AOC3, Amine oxidase, Macaca mulatta

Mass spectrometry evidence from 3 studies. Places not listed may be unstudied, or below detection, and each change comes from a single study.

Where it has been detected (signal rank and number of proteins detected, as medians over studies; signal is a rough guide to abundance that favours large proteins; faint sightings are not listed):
* carotid artery	rank 120 of 4500 (1 study)
* stomach	rank 280 of 6600 (1 study)
* lung	rank 460 of 6200 (1 study)
* thyroid gland	rank 500 of 5000 (1 study)
* thymus	rank 620 of 6800 (1 study)
* cerebrospinal fluid	rank 490 of 750 (1 study)

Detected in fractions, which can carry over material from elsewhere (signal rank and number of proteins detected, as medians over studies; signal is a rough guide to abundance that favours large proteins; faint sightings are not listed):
* blood plasma, depleted of abundant proteins	rank 74 of 300 (1 study)